## CHLRE_13g602450v5, Uncharacterized protein, Chlamydomonas reinhardtii

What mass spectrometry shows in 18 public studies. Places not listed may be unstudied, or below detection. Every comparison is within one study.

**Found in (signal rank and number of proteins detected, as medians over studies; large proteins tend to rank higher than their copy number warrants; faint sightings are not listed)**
  cultured cells; no. 910 of 2700 (16 studies, middle half 850 to 1100)

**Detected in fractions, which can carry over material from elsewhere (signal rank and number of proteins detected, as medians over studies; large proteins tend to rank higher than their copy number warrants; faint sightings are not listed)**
  cilia; no. 300 of 1100 (1 study)
  cultured cells, thylakoid membranes; no. 360 of 1300 (1 study)

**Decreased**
  Chlamydomonas reinhardtii CC-4349 cells grown photoautotrophically; very low CO2 (24 h) vs high CO2, in wild type: 1.5x (n=6)